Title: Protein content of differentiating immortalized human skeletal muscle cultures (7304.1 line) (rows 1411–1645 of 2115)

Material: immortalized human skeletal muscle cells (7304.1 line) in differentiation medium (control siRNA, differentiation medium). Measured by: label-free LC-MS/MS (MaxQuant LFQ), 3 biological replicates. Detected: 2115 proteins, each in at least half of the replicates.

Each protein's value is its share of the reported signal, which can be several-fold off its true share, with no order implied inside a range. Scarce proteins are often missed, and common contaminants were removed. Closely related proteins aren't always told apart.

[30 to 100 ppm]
ADK
ANKFY1
ARFIP1
ATP6V1E1
ATXN2L
CCDC124
CHD4
CHID1
CTBP1
CUL5
DKC1
DUT
ECHDC1
EPHX1
GLRX
GNAI2
GTF2I
HM13
HNRNPR
HP1BP3
HSPG2
KPNA2
LANCL2
LMNB2
MAN2B1
MAP1S
MAP2K3
METAP1
MRPL4
NIT2
NPHP3
NUCB2
NUCKS1
NUP35
NXF1
OPA1
PFDN1
PIN4
PLPBP
PLXNB2
PON2
PPA2
PRKAA1
SFXN1
SH3PXD2B
SLC12A2
SLC44A2
SRSF11
SUPT5H
SWAP70
THUMPD1
TIMM50
TNS1
TOM1
TOR1AIP1
TRIP10
TRNT1
UBA3

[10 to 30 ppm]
ABCF3
ADAR
ADD1
ADD3
AFG3L2
AK5
AKT1
APPL1
ARFGAP1
ARFGAP2
ARHGEF6
ARPC5L
ASAP2
ATP13A1
BCKDHA
BID
BPNT1
BRCC3
CASP3
CAVIN3
CBFB
CBX1
CDKN2AIP
CEP170
CHMP5
CIAO2B
CIRBP
COX6C
CRAT
CSPG4
CSTF2
DCAKD
DCTD
DDX42
DENR
DERA
DNAAF5
DNAJB1
DNPEP
DRG2
ECI2
ELMOD2
ELP1
EPS15L1
EXOC4
FAHD1
FAM98B
FDXR
FIS1
FKBP9
FLYWCH2
GAMT
GFUS
GNA13
GNAS
GOLT1B
GTF2F1
GTPBP1
HDAC2
HGS
HIBCH
HNRNPH2
HNRNPH3
HSPBP1
IMPA1
IRF2BPL
ISOC2
JAM3
KIF2A
KYAT3
LAMTOR1
LARP1
LMAN2
LYPLA1
MBNL1
MCRIP1
MMUT
MRPL15
MRPS22
MRPS7
MSH6
NDUFAF2
NDUFS3
NFIC
NHLRC2
NIPSNAP2
NLN
NOC2L
NOP56
NOP58
NRP1
NUP54
NUP98
OCIAD1
OGT
PAIP1
PARP4
PCYT1A
PDGFRB
PDS5A
PDS5B
PEPD
PFDN5
PIGS
PIGT
PITPNA
PNPT1
POFUT2
PPID
PPIL3
PPP1R8
PPP4R2
PRKRA
PRPF19
PRPF3
PRPF6
PTK2
PTPN1
PYCR2
PYM1
Q6ZSR9 – Uncharacterized protein FLJ45252
RALA
RALB
RASSF4
RBM14
RBM25
RBM26
RIC8A
SCRIB
SEC11A
SEC16A
SERPINB1
SHOC2
SKIC3
SLC29A1
SMARCC2
SMC4
SMU1
SNX12
SNX5
SPAG9
SPCS2
SRP19
SRR
SRRM1
STOML2
STRN3
SURF4
SYMPK
SYNJ2BP
TBC1D13
TFCP2
THY1
THYN1
TKFC
TM9SF2
TMED2
TRAM1
TRIO
TRIP13
TRMT112
TSNAX
TST
TUBG1/TUBG2
UBE2H
UBFD1
UBXN1
UCHL5
UFC1
UTRN
VBP1
VPS28
WASHC2A
WASHC4
WASHC5
XIRP1
ZMPSTE24